## ACB domain-containing protein (ech-4) in Caenorhabditis elegans

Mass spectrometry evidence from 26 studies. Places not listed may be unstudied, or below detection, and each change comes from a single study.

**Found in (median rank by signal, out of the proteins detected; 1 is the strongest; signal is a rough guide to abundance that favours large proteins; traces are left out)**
- dauer larva: no. 460 of 3100 (1 study)
- young adult: no. 680 of 5200 (2 studies, 520 to 840)
- whole worm: no. 370 of 1400 (1 study)
- whole animal: no. 730 of 4700 (4 studies, 520 to 870)
- whole body: no. 870 of 4900 (6 studies, 450 to 1600)
- larva: no. 750 of 3300 (1 study)
- whole organism: no. 870 of 4100 (6 studies, 680 to 1400)
- intestine: no. 720 of 2100 (1 study)
- L4 larva: no. 860 of 1700 (1 study)
- adult worm: no. 1000 of 2100 (1 study)
- embryo: no. 1200 of 1900 (1 study)
- gonad: no. 1600 of 2500 (1 study)

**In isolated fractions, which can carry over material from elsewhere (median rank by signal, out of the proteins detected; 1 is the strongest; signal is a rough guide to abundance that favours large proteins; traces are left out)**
- whole-animal lysate, soluble fraction: no. 540 of 4000 (1 study)
- whole-animal lysate, insoluble fraction: no. 680 of 2700 (1 study)
- whole animal, insoluble fraction: no. 1100 of 3900 (1 study)

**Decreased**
- L3 larvae (exiting dauer) vs dauer larvae, in whole daf-2(e1370) mutant Caenorhabditis elegans larvae: 2.4-fold (n=3)
- added Hsp16.2 vs no added chaperone, in insoluble fraction of lysate from non-synchronized hsp-17 deletion Caenorhabditis elegans heated at 37 °C: 2.1-fold (n=4)
- vhl-1(ok161) mutant vs wild type, in young adult Caenorhabditis elegans worms: 1.6-fold (n=3)

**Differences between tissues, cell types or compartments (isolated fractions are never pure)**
- gonad vs intestine, single-worm tissue, in Caenorhabditis elegans: 9.2-fold lower (n=6)
- gonad vs intestine, tissue pooled from five worms, in Caenorhabditis elegans: 6.4-fold lower (n=4)
- gonad vs intestine, in Caenorhabditis elegans: 7.6-fold lower (n=3)